# Cecal metabolites in germ-free mice colonized with a six-member defined gut bacterial community versus germ-free mice

Germ-free adult male Swiss Webster mice were colonized by gavage with a defined mix of six human gut bacteria: Bacteroides thetaiotaomicron, Clostridium sporogenes, Edwardsiella tarda, Collinsella aerofaciens, Eubacterium rectale and Parabacteroides distasonis. Four weeks later their cecal contents were compared with those of germ-free mice kept alongside them. Small molecules were measured by reversed-phase LC-MS in positive mode and matched to a library of authentic standards, so names joined by 'or' are isomers the method cannot tell apart.

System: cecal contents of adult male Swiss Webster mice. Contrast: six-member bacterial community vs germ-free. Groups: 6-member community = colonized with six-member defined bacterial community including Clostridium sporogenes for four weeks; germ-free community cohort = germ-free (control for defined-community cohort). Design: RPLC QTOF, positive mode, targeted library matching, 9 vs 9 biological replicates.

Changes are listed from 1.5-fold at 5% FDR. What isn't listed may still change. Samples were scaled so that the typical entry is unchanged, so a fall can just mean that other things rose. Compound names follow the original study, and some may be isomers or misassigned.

Of 110 compounds tested, 38 were higher and 28 lower in “6-member community” than in “germ-free community cohort”.

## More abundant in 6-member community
- 5-Aminopentanoic acid or Valine; 280×, 9/9 agree
- Indolepropionic acid; 94×, 9/9 agree
- N-Acetylglutamic acid; 69×, 9/9 agree
- Cadaverine; 41×, 9/9 agree
- Xanthurenic acid; 28×, 9/9 agree
- N-Acetylasparagine; 26×, 9/9 agree
- Uracil; 25×, 9/9 agree
- 4-Hydroxyphenylacetic acid; 20×, 9/9 agree
- dAMP; 15×, 8/8 agree
- Thymine; 15×, 9/9 agree
- 3-Methyladenine; 14×, 9/9 agree
- Riboflavin; 12×, 9/9 agree
- Putrescine; 12×, 9/9 agree
- Citrulline; 9.2×, 9/9 agree
- Dihydrouracil; 7×, 9/9 agree
- Kynurenic acid; 5.8×, 9/9 agree
- Agmatine; 5.4×, 9/9 agree
- Elaidic acid or Oleic acid or Petroselinic acid; 5.3×, 9/9 agree
- N-Acetylputrescine; 5.1×, 9/9 agree
- Nicotinic acid or Picolinic acid; 5.1×, 9/9 agree
- Urocanic acid; 4.7×, 9/9 agree
- Pantothenic acid; 4.4×, 9/9 agree
- Deoxycarnitine; 3.8×, 9/9 agree
- p-Coumaric acid; 3.7×, 9/9 agree
- Taurine; 3.2×, 9/9 agree
- Syringic acid; 3.1×, 9/9 agree
- Methionine; 2.4×, 9/9 agree
- 5'-Methylthioadenosine; 2.3×, 9/9 agree
- Adenine; 2.3×, 8/9 agree
- Hypoxanthine; 2.2×, 9/9 agree
- N-Acetylmethionine; 1.9×, 9/9 agree
- O-Acetylserine; 1.9×, 9/9 agree
- Pyroglutamic acid; 1.8×, 9/9 agree
- Allantoin; 1.8×, 8/9 agree
- Amino(4-hydroxycyclohexyl)acetic acid; 1.8×, 9/9 agree
- 4-Pyridoxic acid; 1.7×, 9/9 agree
- Glutamic acid or N-Methyl-aspartic acid; 1.6×, 9/9 agree
- Hydroxyphenyllactic acid; 1.6×, 9/9 agree

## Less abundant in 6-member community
- Maltotriose or Raffinose; 100×, 2/2 agree
- Asparagine; 41×, 9/9 agree
- Allo-isoleucine or Isoleucine; 20×, 9/9 agree
- 1,6-Anhydroglucose; 16×, 9/9 agree
- 3-Hydroxypropionic acid; 11×, 9/9 agree
- 4-Hydroxyproline or 5-Aminolevulinic acid; 8.7×, 9/9 agree
- Proline; 7.9×, 9/9 agree
- Hexose phosphate; 5.7×, 9/9 agree
- Nicotinamide; 5.4×, 9/9 agree
- 4-Guanidinobutanoic acid; 5.2×, 9/9 agree
- Gallic acid; 3.7×, 9/9 agree
- Methylnicotinic acid; 3.6×, 9/9 agree
- Choline; 3.4×, 9/9 agree
- Disaccharide; 3.3×, 9/9 agree
- Glutamine; 3.3×, 9/9 agree
- Propyl gallate; 3×, 9/9 agree
- Guanosine; 3×, 9/9 agree
- 1-Aminocyclopropane-1-carboxylic acid; 2.2×, 9/9 agree
- Uridine; 2.2×, 9/9 agree
- Serine; 2.1×, 9/9 agree
- Galactitol or Mannitol; 2.1×, 9/9 agree
- Gluconolactone or Gulonic acid gamma-lactone; 2.1×, 9/9 agree
- Hexosamine; 1.9×, 9/9 agree
- 5-Hydroxytryptophan; 1.9×, 9/9 agree
- 2,6-Dimethoxybenzoic acid; 1.8×, 9/9 agree
- Trigonelline; 1.8×, 9/9 agree
- Arginine; 1.8×, 9/9 agree
- Histidine; 1.7×, 9/9 agree

Indolepropionic acid, which C. sporogenes makes by reducing tryptophan, rises sharply, along with polyamines such as cadaverine, putrescine and agmatine. Dietary oligosaccharides (maltotriose or raffinose), 1,6-anhydroglucose, asparagine and proline fall, consistent with bacteria consuming them. Cecal contents were sampled from three sections of each cecum, so neighbouring samples come from the same animal.